Title: Glu-Leu-Lys

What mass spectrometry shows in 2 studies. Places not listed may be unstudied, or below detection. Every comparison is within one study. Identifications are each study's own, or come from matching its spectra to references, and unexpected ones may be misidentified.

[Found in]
* cecal contents (Mus musculus): 1 study
* cecal contents (Mus musculus with Eggerthella lenta): 1 study
* large intestine contents (Mus musculus): 1 study
* large intestine contents (Mus musculus with Eggerthella lenta): 1 study
* small intestine contents (Mus musculus): 1 study
* small intestine contents (Mus musculus with Eggerthella lenta): 1 study
* small intestine lumen (microbial community with Homo sapiens): 1 study
* stool (microbial community with Homo sapiens): 1 study